aspartate-semialdehyde dehydrogenase (CHLRE_09g389689v5) in Chlamydomonas reinhardtii

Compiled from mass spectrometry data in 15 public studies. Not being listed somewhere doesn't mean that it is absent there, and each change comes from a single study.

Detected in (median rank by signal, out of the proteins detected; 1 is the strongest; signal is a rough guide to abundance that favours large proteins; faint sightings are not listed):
* cultured cells — no. 180 of 2600 (11 studies, middle half 160 to 220)

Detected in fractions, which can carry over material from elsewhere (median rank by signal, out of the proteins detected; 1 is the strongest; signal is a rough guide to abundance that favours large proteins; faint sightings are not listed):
* cilia — no. 84 of 1100 (1 study)
* cultured cells, thylakoids — no. 190 of 2200 (1 study)
* cultured cells, membranes — no. 250 of 1800 (1 study)

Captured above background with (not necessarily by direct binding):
* uL5c-HA pull-down vs untagged control, both at 25 °C [anti-HA pull-downs of plastid ribosomes (uL5c-HA) from Chlamydomonas reinhardtii CC-1690 cells vs anti-HA pull-downs from Chlamydomonas reinhardtii CC-1690 cells without HA-tagged protein]: 9.1-fold (n=3)
* uL5c-HA pull-down vs untagged control, both after 15 min at 40 °C [anti-HA pull-downs of plastid ribosomes (uL5c-HA) from Chlamydomonas reinhardtii CC-1690 cells vs anti-HA pull-downs from Chlamydomonas reinhardtii CC-1690 cells without HA-tagged protein]: 12-fold (n=3)